# MGDG 36:1

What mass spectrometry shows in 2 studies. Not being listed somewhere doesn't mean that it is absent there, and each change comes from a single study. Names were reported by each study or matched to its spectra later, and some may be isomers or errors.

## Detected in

- root (Arabidopsis thaliana)  1 study
- cultured cells (Streptococcus pyogenes)  1 study

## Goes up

- FabT mutant vs wild type, grown in THY, in Streptococcus pyogenes M28PF1 cultures in THY medium: 18× (n=4)
- FabT mutant vs wild type, grown in THY-Tween, in Streptococcus pyogenes M28PF1 cultures in THY-Tween medium: 13× (n=4)